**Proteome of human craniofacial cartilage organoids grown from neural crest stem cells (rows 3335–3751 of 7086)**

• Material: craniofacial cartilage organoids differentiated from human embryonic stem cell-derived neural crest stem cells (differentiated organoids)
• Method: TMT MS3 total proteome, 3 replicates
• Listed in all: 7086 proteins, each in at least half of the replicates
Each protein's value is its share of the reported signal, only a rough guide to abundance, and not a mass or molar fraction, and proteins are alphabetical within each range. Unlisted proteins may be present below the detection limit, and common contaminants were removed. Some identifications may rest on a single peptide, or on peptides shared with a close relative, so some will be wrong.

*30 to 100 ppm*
gene name	accession	protein name
AAAS	Q9NRG9	Aladin
AADAT	Q8N5Z0	Kynurenine/alpha-aminoadipate aminotransferase, mitochondrial
ABHD11	Q8NFV4	sn-1-specific diacylglycerol lipase ABHD11
ABHD12	Q8N2K0	Lysophosphatidylserine lipase ABHD12
ACSF3	Q4G176	Malonate--CoA ligase ACSF3, mitochondrial
ACSL6	Q9UKU0	Long-chain-fatty-acid--CoA ligase 6
ADA	P00813	Adenosine deaminase
ADI1	Q9BV57	Acireductone dioxygenase
ADO	Q96SZ5	2-aminoethanethiol dioxygenase
ALAD	P13716	Delta-aminolevulinic acid dehydratase
ALG9	Q9H6U8	Alpha-1,2-mannosyltransferase ALG9
ALS2	Q96Q42	Alsin
ANKRD30A	Q9BXX3	Ankyrin repeat domain-containing protein 30A
APBA1	Q02410	Amyloid-beta A4 precursor protein-binding family A member 1
ARB2A	Q8WUF8	Cotranscriptional regulator ARB2A
ARHGAP26	Q9UNA1	Rho GTPase-activating protein 26
ARL10	Q8N8L6	ADP-ribosylation factor-like protein 10
ARL8A	Q96BM9	ADP-ribosylation factor-like protein 8A
ASAP2	O43150	Arf-GAP with SH3 domain, ANK repeat and PH domain-containing protein 2
ASAP3	Q8TDY4	Arf-GAP with SH3 domain, ANK repeat and PH domain-containing protein 3
ASCC1	Q8N9N2	Activating signal cointegrator 1 complex subunit 1
ASCC2	Q9H1I8	Activating signal cointegrator 1 complex subunit 2
ATAD3A	Q9NVI7	ATPase family AAA domain-containing protein 3A
ATG101	Q9BSB4	Autophagy-related protein 101
ATG9A	Q7Z3C6	Autophagy-related protein 9A
ATP1B2	P14415	Sodium/potassium-transporting ATPase subunit beta-2
ATP7A	Q04656	Copper-transporting ATPase 1
BAIAP2	Q9UQB8	BAR/IMD domain-containing adapter protein 2
BAX	Q07812	Apoptosis regulator BAX
BAZ1A	Q9NRL2	Bromodomain adjacent to zinc finger domain protein 1A
BBS5	Q8N3I7	BBSome complex member BBS5
BCL2L13	Q9BXK5	Bcl-2-like protein 13
BICD2	Q8TD16	Protein bicaudal D homolog 2
BLOC1S1	P78537	Biogenesis of lysosome-related organelles complex 1 subunit 1
BLTP3B	A0JNW5	Bridge-like lipid transfer protein family member 3B
BMP5	P22003	Bone morphogenetic protein 5
BRD2	P25440	Bromodomain-containing protein 2
BRSK1	Q8TDC3	Serine/threonine-protein kinase BRSK1
C1QL1	O75973	C1q-related factor
C1R	P00736	Complement C1r subcomponent
C5orf34	Q96MH7	Uncharacterized protein C5orf34
CALCOCO2	Q13137	Calcium-binding and coiled-coil domain-containing protein 2
CAMKK2	Q96RR4	Calcium/calmodulin-dependent protein kinase kinase 2
CAPS	Q13938	Calcyphosin
CARHSP1	Q9Y2V2	Calcium-regulated heat-stable protein 1
CAVIN3	Q969G5	Caveolae-associated protein 3
CCDC91	Q7Z6B0	Coiled-coil domain-containing protein 91
CCM2	Q9BSQ5	Cerebral cavernous malformations 2 protein
CCN3	P48745	CCN family member 3
CCNT1	O60563	Cyclin-T1
CD151	P48509	CD151 antigen
CD2BP2	O95400	CD2 antigen cytoplasmic tail-binding protein 2
CDK7	P50613	Cyclin-dependent kinase 7
CENPV	Q7Z7K6	Centromere protein V
CEP89	Q96ST8	Centrosomal protein of 89 kDa
CEP97	Q8IW35	Centrosomal protein of 97 kDa
CERS2	Q96G23	Ceramide synthase 2
CHM	P24386	Rab proteins geranylgeranyltransferase component A 1
CHP1	Q99653	Calcineurin B homologous protein 1
CHPF2	Q9P2E5	Chondroitin sulfate glucuronyltransferase
CHST14	Q8NCH0	Carbohydrate sulfotransferase 14
CLK3	P49761	Dual specificity protein kinase CLK3
CLN5	O75503	Bis(monoacylglycero)phosphate synthase CLN5
CLNS1A	P54105	Methylosome subunit pICln
CNOT9	Q92600	CCR4-NOT transcription complex subunit 9
COL21A1	Q96P44	Collagen alpha-1(XXI) chain
COQ3	Q9NZJ6	Ubiquinone biosynthesis O-methyltransferase, mitochondrial
COQ7	Q99807	NADPH-dependent 3-demethoxyubiquinone 3-hydroxylase, mitochondrial
COX15	Q7KZN9	Heme A synthase COX15
COX7A2	P14406	Cytochrome c oxidase subunit 7A2, mitochondrial
CRB2	Q5IJ48	Protein crumbs homolog 2
CSRP1	P21291	Cysteine and glycine-rich protein 1
CTBS	Q01459	Di-N-acetylchitobiase
CTSL	P07711	Procathepsin L
CWC27	Q6UX04	Spliceosome-associated protein CWC27 homolog
CYP20A1	Q6UW02	Cytochrome P450 20A1
CYP26A1	O43174	Cytochrome P450 26A1
DDX20	Q9UHI6	Probable ATP-dependent RNA helicase DDX20
DDX52	Q9Y2R4	Probable ATP-dependent RNA helicase DDX52
DENR	O43583	Density-regulated protein
DIP2A	Q14689	Disco-interacting protein 2 homolog A
DNAAF10	Q96MX6	Dynein axonemal assembly factor 10
DNAJA3	Q96EY1	DnaJ homolog subfamily A member 3, mitochondrial
DNAJB2	P25686	DnaJ homolog subfamily B member 2
DNAJB9	Q9UBS3	DnaJ homolog subfamily B member 9
DNAJC1	Q96KC8	DnaJ homolog subfamily C member 1
DPP6	P42658	A-type potassium channel modulatory protein DPP6
DPY19L1	Q2PZI1	Protein C-mannosyl-transferase DPY19L1
DVL2	O14641	Segment polarity protein dishevelled homolog DVL-2
DYNLRB1	Q9NP97	Dynein light chain roadblock-type 1
EDEM3	Q9BZQ6	ER degradation-enhancing alpha-mannosidase-like protein 3
EEF2K	O00418	Eukaryotic elongation factor 2 kinase
EFNB1	P98172	Ephrin-B1
EIF1AD	Q8N9N8	Probable RNA-binding protein EIF1AD
EIF1B	O60739	Eukaryotic translation initiation factor 1b
EPHB3	P54753	Ephrin type-B receptor 3
ERCC2	P18074	General transcription and DNA repair factor IIH helicase subunit XPD
ERCC3	P19447	General transcription and DNA repair factor IIH helicase/translocase subunit XPB
EXOG	Q9Y2C4	Nuclease EXOG, mitochondrial
FAH	P16930	Fumarylacetoacetase
FAM168A	Q92567	Protein FAM168A
FAM234A	Q9H0X4	Protein FAM234A
FHOD1	Q9Y613	FH1/FH2 domain-containing protein 1
FIBP	O43427	Acidic fibroblast growth factor intracellular-binding protein
FKBP11	Q9NYL4	Peptidyl-prolyl cis-trans isomerase FKBP11
FN3K	Q9H479	Fructosamine-3-kinase
FNDC3B	Q53EP0	Fibronectin type III domain-containing protein 3B
FSD1L	Q9BXM9	FSD1-like protein
FTSJ1	Q9UET6	tRNA (cytidine(32)/guanosine(34)-2'-O)-methyltransferase
FYCO1	Q9BQS8	FYVE and coiled-coil domain-containing protein 1
GATC	O43716	Glutamyl-tRNA(Gln) amidotransferase subunit C, mitochondrial
GCC1	Q96CN9	GRIP and coiled-coil domain-containing protein 1
GFM2	Q969S9	Ribosome-releasing factor 2, mitochondrial
GGA2	Q9UJY4	ADP-ribosylation factor-binding protein GGA2
GLCE	O94923	D-glucuronyl C5-epimerase
GNB5	O14775	Guanine nucleotide-binding protein subunit beta-5
GPC6	Q9Y625	Glypican-6
GPSM1	Q86YR5	G-protein-signaling modulator 1
GRAMD4	Q6IC98	GRAM domain-containing protein 4
GRIA4	P48058	Glutamate receptor 4
GRK2	P25098	Beta-adrenergic receptor kinase 1
GRPEL2	Q8TAA5	GrpE protein homolog 2, mitochondrial
GTF2H1	P32780	General transcription factor IIH subunit 1
HACL1	Q9UJ83	2-hydroxyacyl-CoA lyase 1
HAPLN3	Q96S86	Hyaluronan and proteoglycan link protein 3
HDAC1	Q13547	Histone deacetylase 1
HEMK2	Q9Y5N5	Methyltransferase HEMK2
HLA-DPB1	P04440	HLA class II histocompatibility antigen, DP beta 1 chain
HSD17B8	Q92506	(3R)-3-hydroxyacyl-CoA dehydrogenase
HSPB7	Q9UBY9	Heat shock protein beta-7
HTR7	P34969	5-hydroxytryptamine receptor 7
HUS1	O60921	Checkpoint protein HUS1
IFRD1	O00458	Interferon-related developmental regulator 1
IFT122	Q9HBG6	Intraflagellar transport protein 122 homolog
IFT140	Q96RY7	Intraflagellar transport protein 140 homolog
IFT172	Q9UG01	Intraflagellar transport protein 172 homolog
IKBKB	O14920	Inhibitor of nuclear factor kappa-B kinase subunit beta
ING1	Q9UK53	Inhibitor of growth protein 1
INTS6	Q9UL03	Integrator complex subunit 6
IPO13	O94829	Importin-13
IRF2BPL	Q9H1B7	Probable E3 ubiquitin-protein ligase IRF2BPL
IRGQ	Q8WZA9	Immunity-related GTPase family Q protein
ISY1	Q9ULR0	Pre-mRNA-splicing factor ISY1 homolog
ITGA2	P17301	Integrin alpha-2
ITGA3	P26006	Integrin alpha-3
ITM2A	O43736	Integral membrane protein 2A
ITPRIP	Q8IWB1	Inositol 1,4,5-trisphosphate receptor-interacting protein
KCNAB2	Q13303	Voltage-gated potassium channel subunit beta-2
KCTD15	Q96SI1	BTB/POZ domain-containing protein KCTD15
KDM3A	Q9Y4C1	Lysine-specific demethylase 3A
KIAA0930	Q6ICG6	Uncharacterized protein KIAA0930
KIF1C	O43896	Kinesin-like protein KIF1C
KLC2	Q9H0B6	Kinesin light chain 2
KYAT1	Q16773	Kynurenine--oxoglutarate transaminase 1
LAMTOR2	Q9Y2Q5	Ragulator complex protein LAMTOR2
LARS2	Q15031	Leucine--tRNA ligase, mitochondrial
LDB1	Q86U70	LIM domain-binding protein 1
LDLR	P01130	Low-density lipoprotein receptor
LIN7A	O14910	Protein lin-7 homolog A
LIX1L	Q8IVB5	LIX1-like protein
LMBRD1	Q9NUN5	Lysosomal cobalamin transport escort protein LMBD1
LPAR1	Q92633	Lysophosphatidic acid receptor 1
LRP1B	Q9NZR2	Low-density lipoprotein receptor-related protein 1B
LSAMP	Q13449	Limbic system-associated membrane protein
LYRM1	O43325	LYR motif-containing protein 1
LZTS1	Q9Y250	Leucine zipper putative tumor suppressor 1
M6PR	P20645	Cation-dependent mannose-6-phosphate receptor
MAP1LC3A	Q9H492	Microtubule-associated protein 1 light chain 3 alpha
MAP7D1	Q3KQU3	MAP7 domain-containing protein 1
MAPK14	Q16539	Mitogen-activated protein kinase 14
MAPK9	P45984	Mitogen-activated protein kinase 9
MAT2B	Q9NZL9	Methionine adenosyltransferase 2 subunit beta
ME3	Q16798	NADP-dependent malic enzyme, mitochondrial
MED24	O75448	Mediator of RNA polymerase II transcription subunit 24
MEMO1	Q9Y316	Protein MEMO1
MEN1	O00255	Menin
METTL15	A6NJ78	12S rRNA N(4)-cytidine methyltransferase METTL15
Mgu	P10746	Uroporphyrinogen-III synthase
MIA	Q16674	Melanoma-derived growth regulatory protein
MICOS10	Q5TGZ0	MICOS complex subunit MIC10
MIEF1	Q9NQG6	Mitochondrial dynamics protein MIEF1
MIEN1	Q9BRT3	Migration and invasion enhancer 1
MIER1	Q8N108	Mesoderm induction early response protein 1
MMAA	Q8IVH4	Methylmalonic aciduria type A protein, mitochondrial
MOCS3	O95396	Adenylyltransferase and sulfurtransferase MOCS3
MOSPD2	Q8NHP6	Motile sperm domain-containing protein 2
MPZL1	O95297	Myelin protein zero-like protein 1
MRM3	Q9HC36	rRNA methyltransferase 3, mitochondrial
MRPL17	Q9NRX2	Large ribosomal subunit protein bL17m
MRPL35	Q9NZE8	Large ribosomal subunit protein bL35m
MRPS16	Q9Y3D3	Small ribosomal subunit protein bS16m
MRPS23	Q9Y3D9	Small ribosomal subunit protein mS23
MRPS6	P82932	Small ribosomal subunit protein bS6m
MSH3	P20585	DNA mismatch repair protein Msh3
MSRA	Q9UJ68	Mitochondrial peptide methionine sulfoxide reductase
MSTO1	Q9BUK6	Protein misato homolog 1
MT-CYB	P00156	Cytochrome b
MTA3	Q9BTC8	Metastasis-associated protein MTA3
MTCL2	O94964	Microtubule cross-linking factor 2
MTIF2	P46199	Translation initiation factor IF-2, mitochondrial
MTURN	Q8N3F0	Maturin
MVB12A	Q96EY5	Multivesicular body subunit 12A
MYBPC2	Q14324	Myosin-binding protein C, fast-type
MYBPH	Q13203	Myosin-binding protein H
MYH11	P35749	Myosin-11
MYO1G	B0I1T2	Unconventional myosin-Ig
NAB2	Q15742	NGFI-A-binding protein 2
NCOA5	Q9HCD5	Nuclear receptor coactivator 5
NDUFA7	O95182	NADH dehydrogenase [ubiquinone] 1 alpha subcomplex subunit 7
NDUFAF3	Q9BU61	NADH dehydrogenase [ubiquinone] 1 alpha subcomplex assembly factor 3
NDUFB8	O95169	NADH dehydrogenase [ubiquinone] 1 beta subcomplex subunit 8, mitochondrial
NEDD1	Q8NHV4	Protein NEDD1
NELFE	P18615	Negative elongation factor E
NEO1	Q92859	Neogenin
NFIB	O00712	Nuclear factor 1 B-type
NGDN	Q8NEJ9	Neuroguidin
NGFR	P08138	Tumor necrosis factor receptor superfamily member 16
NHLRC1	Q6VVB1	E3 ubiquitin-protein ligase NHLRC1
NID1	P14543	Nidogen-1
NIF3L1	Q9GZT8	NIF3-like protein 1
NIP7	Q9Y221	60S ribosome subunit biogenesis protein NIP7 homolog
NIPSNAP3A	Q9UFN0	Protein NipSnap homolog 3A
NIT1	Q86X76	Deaminated glutathione amidase
NLE1	Q9NVX2	Notchless protein homolog 1
NME7	Q9Y5B8	Nucleoside diphosphate kinase homolog 7
NRBP1	Q9UHY1	Nuclear receptor-binding protein
NTAN1	Q96AB6	Protein N-terminal asparagine amidohydrolase
NUDT11	Q96G61	Diphosphoinositol polyphosphate phosphohydrolase 3-beta
NUDT4	Q9NZJ9	Diphosphoinositol polyphosphate phosphohydrolase 2
NUDT9	Q9BW91	ADP-ribose pyrophosphatase, mitochondrial
NXN	Q6DKJ4	Nucleoredoxin
NXPH4	O95158	Neurexophilin-4
OGFR	Q9NZT2	Opioid growth factor receptor
OSBPL11	Q9BXB4	Oxysterol-binding protein-related protein 11
OSBPL2	Q9H1P3	Oxysterol-binding protein-related protein 2
OSGEPL1	Q9H4B0	tRNA N6-adenosine threonylcarbamoyltransferase, mitochondrial
OTUD4	Q01804	OTU domain-containing protein 4
PALD1	Q9ULE6	Paladin
PANK1	Q8TE04	Pantothenate kinase 1
PAXX	Q9BUH6	Protein PAXX
PBLD	P30039	Phenazine biosynthesis-like domain-containing protein
PCDHGB4	Q9UN71	Protocadherin gamma-B4
PCDHGB6	Q9Y5F9	Protocadherin gamma-B6
PCMT1	P22061	Protein-L-isoaspartate(D-aspartate) O-methyltransferase
PCYOX1L	Q8NBM8	Prenylcysteine oxidase 1-like
PCYT1B	Q9Y5K3	Choline-phosphate cytidylyltransferase B
PDE4D	Q08499	3',5'-cyclic-AMP phosphodiesterase 4D
PDF	Q9HBH1	Peptide deformylase, mitochondrial
PDK1	Q15118	[Pyruvate dehydrogenase (acetyl-transferring)] kinase isozyme 1, mitochondrial
PDLIM2	Q96JY6	PDZ and LIM domain protein 2
PDLIM3	Q53GG5	PDZ and LIM domain protein 3
PDXP	Q96GD0	Chronophin
PDZD8	Q8NEN9	PDZ domain-containing protein 8
PEX5	P50542	Peroxisomal targeting signal 1 receptor
PEX6	Q13608	Peroxisomal ATPase PEX6
PGAP4	Q9BRR3	GPI-N-acetylgalactosamine transferase PGAP4
PHC2	Q8IXK0	Polyhomeotic-like protein 2
PHF10	Q8WUB8	PHD finger protein 10
PHF20L1	A8MW92	PHD finger protein 20-like protein 1
PKD2	Q13563	Polycystin-2
PLA2G15	Q8NCC3	Lysosomal phospholipase A and acyltransferase
PLD1	Q13393	Phospholipase D1
PLPP1	O14494	Phospholipid phosphatase 1
PLSCR3	Q9NRY6	Phospholipid scramblase 3
PNISR	Q8TF01	Arginine/serine-rich protein PNISR
POLDIP2	Q9Y2S7	Polymerase delta-interacting protein 2
POLR1D	P0DPB6	DNA-directed RNA polymerases I and III subunit RPAC2
POLR3B	Q9NW08	DNA-directed RNA polymerase III subunit RPC2
POMGNT1	Q8WZA1	Protein O-linked-mannose beta-1,2-N-acetylglucosaminyltransferase 1
POP1	Q99575	Ribonucleases P/MRP protein subunit POP1
POU3F3	P20264	POU domain, class 3, transcription factor 3
PPM1E	Q8WY54	Protein phosphatase 1E
PPM1L	Q5SGD2	Protein phosphatase 1L
PPP1R12C	Q9BZL4	Protein phosphatase 1 regulatory subunit 12C
PPP2R5B	Q15173	Serine/threonine-protein phosphatase 2A 56 kDa regulatory subunit beta isoform
PPP4R2	Q9NY27	Serine/threonine-protein phosphatase 4 regulatory subunit 2
PPP4R3B	Q5MIZ7	Serine/threonine-protein phosphatase 4 regulatory subunit 3B
PRAF2	O60831	PRA1 family protein 2
PREB	Q9HCU5	Guanine nucleotide-exchange factor SEC12
PRKAB1	Q9Y478	5'-AMP-activated protein kinase subunit beta-1
PRKCB	P05771	Protein kinase C beta type
PRORP	O15091	Mitochondrial ribonuclease P catalytic subunit
PRPSAP2	O60256	Phosphoribosyl pyrophosphate synthase-associated protein 2
PRTFDC1	Q9NRG1	Phosphoribosyltransferase domain-containing protein 1
PRXL2B	Q8TBF2	Prostamide/prostaglandin F synthase
PSD3	Q9NYI0	PH and SEC7 domain-containing protein 3
PSMB6	P28072	Proteasome subunit beta type-6
PTBP3	O95758	Polypyrimidine tract-binding protein 3
PUM2	Q8TB72	Pumilio homolog 2
PURG	Q9UJV8	Purine-rich element-binding protein gamma
QRSL1	Q9H0R6	Glutamyl-tRNA(Gln) amidotransferase subunit A, mitochondrial
QSOX2	Q6ZRP7	Sulfhydryl oxidase 2
RAB30	Q15771	Ras-related protein Rab-30
RAB35	Q15286	Ras-related protein Rab-35
RAB4A	P20338	Ras-related protein Rab-4A
RAB6C	Q9H0N0	Ras-related protein Rab-6C
RABEP2	Q9H5N1	Rab GTPase-binding effector protein 2
RABL2B	Q9UNT1	Rab-like protein 2B
RALBP1	Q15311	RalA-binding protein 1
RAP1A	P62834	Ras-related protein Rap-1A
RAP2A	P10114	Ras-related protein Rap-2a
RASA3	Q14644	Ras GTPase-activating protein 3
RBFOX2	O43251	RNA binding protein fox-1 homolog 2
RBM15B	Q8NDT2	Putative RNA-binding protein 15B
RCOR2	Q8IZ40	REST corepressor 2
RDH10	Q8IZV5	Retinol dehydrogenase 10
RFTN2	Q52LD8	Raftlin-2
RIGI	O95786	Antiviral innate immune response receptor RIG-I
RNASET2	O00584	Ribonuclease T2
RNF5	Q99942	E3 ubiquitin-protein ligase RNF5
RNGTT	O60942	mRNA-capping enzyme
RPP40	O75818	Ribonuclease P protein subunit p40
RPRD1A	Q96P16	Regulation of nuclear pre-mRNA domain-containing protein 1A
RPS27	P42677	Small ribosomal subunit protein eS27
RRAS2	P62070	Ras-related protein R-Ras2
RRP1	P56182	Ribosomal RNA processing protein 1 homolog A
RRP9	O43818	U3 small nucleolar RNA-interacting protein 2
RTF2	Q9BY42	Replication termination factor 2
SARAF	Q96BY9	Store-operated calcium entry-associated regulatory factor
SCAMP2	O15127	Secretory carrier-associated membrane protein 2
SCO2	O43819	Protein SCO2 homolog, mitochondrial
SDAD1	Q9NVU7	Protein SDA1 homolog
SDR39U1	Q9NRG7	Epimerase family protein SDR39U1
SELENON	Q9NZV5	Selenoprotein N
SESTD1	Q86VW0	SEC14 domain and spectrin repeat-containing protein 1
SETD1A	O15047	Histone-lysine N-methyltransferase SETD1A
SFXN4	Q6P4A7	Sideroflexin-4
SHC1	P29353	SHC-transforming protein 1
SIK3	Q9Y2K2	Serine/threonine-protein kinase SIK3
SLC27A3	Q5K4L6	Long-chain fatty acid transport protein 3
SLIT1	O75093	Slit homolog 1 protein
SLIT2	O94813	Slit homolog 2 protein
SMC5	Q8IY18	Structural maintenance of chromosomes protein 5
SMOC2	Q9H3U7	SPARC-related modular calcium-binding protein 2
SNAPIN	O95295	SNARE-associated protein Snapin
SNRPB	P14678	Small nuclear ribonucleoprotein-associated proteins B and B'
SNX15	Q9NRS6	Sorting nexin-15
SOD2	P04179	Superoxide dismutase [Mn], mitochondrial
SPR	P35270	Sepiapterin reductase
SRC	P12931	Proto-oncogene tyrosine-protein kinase Src
SRP19	P09132	Signal recognition particle 19 kDa protein
SSBP3	Q9BWW4	Single-stranded DNA-binding protein 3
STAT5A	P42229	Signal transducer and activator of transcription 5A
STBD1	O95210	Starch-binding domain-containing protein 1
STN1	Q9H668	CST complex subunit STN1
STRN	O43815	Striatin
STS	P08842	Steryl-sulfatase
SUMF1	Q8NBK3	Formylglycine-generating enzyme
SYN2	Q92777	Synapsin-2
SYVN1	Q86TM6	E3 ubiquitin-protein ligase synoviolin
TAF7	Q15545	Transcription initiation factor TFIID subunit 7
TAPBP	O15533	Tapasin
TARS3	A2RTX5	Threonine--tRNA ligase 2, cytoplasmic
TBL1X	O60907	F-box-like/WD repeat-containing protein TBL1X
TCF12	Q99081	Transcription factor 12
TFPI	P10646	Tissue factor pathway inhibitor
THAP11	Q96EK4	THAP domain-containing protein 11
THNSL1	Q8IYQ7	Threonine synthase-like 1
THOC6	Q86W42	THO complex subunit 6
TIMM50	Q3ZCQ8	Mitochondrial import inner membrane translocase subunit TIM50
TLE4	Q04727	Transducin-like enhancer protein 4
TLK1	Q9UKI8	Serine/threonine-protein kinase tousled-like 1
TLL1	O43897	Tolloid-like protein 1
TMA16	Q96EY4	Translation machinery-associated protein 16
TMED8	Q6PL24	Protein TMED8
TMEM230	Q96A57	Transmembrane protein 230
TMEM65	Q6PI78	Transmembrane protein 65
TMEM97	Q5BJF2	Sigma intracellular receptor 2
TMPPE	Q6ZT21	Transmembrane protein with metallophosphoesterase domain
TOLLIP	Q9H0E2	Toll-interacting protein
TOMM6	Q96B49	Mitochondrial import receptor subunit TOM6 homolog
TOP3B	O95985	DNA topoisomerase 3-beta-1
TOR2A	Q5JU69	Torsin-2A
TOX4	O94842	TOX high mobility group box family member 4
TP53RK	Q96S44	EKC/KEOPS complex subunit TP53RK
TRADD	Q15628	Tumor necrosis factor receptor type 1-associated DEATH domain protein
TRIM32	Q13049	E3 ubiquitin-protein ligase TRIM32
TRIM56	Q9BRZ2	E3 ubiquitin-protein ligase TRIM56
TRIP4	Q15650	Activating signal cointegrator 1
TRIP6	Q15654	Thyroid receptor-interacting protein 6
TSNAX	Q99598	Translin-associated protein X
TSPAN7	P41732	Tetraspanin-7
TSPO	P30536	Translocator protein
TTC17	Q96AE7	Tetratricopeptide repeat protein 17
TTC27	Q6P3X3	Tetratricopeptide repeat protein 27
TTC4	O95801	Tetratricopeptide repeat protein 4
TTC5	Q8N0Z6	Tetratricopeptide repeat protein 5
TUBB2B	Q9BVA1	Tubulin beta-2B chain
TUT4	Q5TAX3	Terminal uridylyltransferase 4
TYMS	P04818	Thymidylate synthase
TYW1	Q9NV66	S-adenosyl-L-methionine-dependent tRNA 4-demethylwyosine synthase TYW1
UBE2F	Q969M7	NEDD8-conjugating enzyme UBE2F
UBE3C	Q15386	Ubiquitin-protein ligase E3C
UBL3	O95164	Ubiquitin-like protein 3
UBP1	Q9NZI7	Upstream-binding protein 1
UBQLN4	Q9NRR5	Ubiquilin-4
UBR3	Q6ZT12	E3 ubiquitin-protein ligase UBR3
UQCRQ	O14949	Cytochrome b-c1 complex subunit 8
URB1	O60287	Nucleolar pre-ribosomal-associated protein 1
UROD	P06132	Uroporphyrinogen decarboxylase
USP4	Q13107	Ubiquitin carboxyl-terminal hydrolase 4
UTP25	Q68CQ4	U3 small nucleolar RNA-associated protein 25 homolog
VARS2	Q5ST30	Valine--tRNA ligase, mitochondrial
VPS26B	Q4G0F5	Vacuolar protein sorting-associated protein 26B
VPS26C	O14972	Vacuolar protein sorting-associated protein 26C
VPS41	P49754	Vacuolar protein sorting-associated protein 41 homolog
VTI1B	Q9UEU0	Vesicle transport through interaction with t-SNAREs homolog 1B
WDFY3	Q8IZQ1	WD repeat and FYVE domain-containing protein 3
WDR46	O15213	WD repeat-containing protein 46
WDR6	Q9NNW5	tRNA (34-2'-O)-methyltransferase regulator WDR6
WNT11	O96014	Protein Wnt-11
WNT7B	P56706	Protein Wnt-7b
WRNIP1	Q96S55	ATPase WRNIP1
XPNPEP3	Q9NQH7	Xaa-Pro aminopeptidase 3
YIPF4	Q9BSR8	Protein YIPF4
ZDHHC2	Q9UIJ5	Palmitoyltransferase ZDHHC2
ZFYVE1	Q9HBF4	Zinc finger FYVE domain-containing protein 1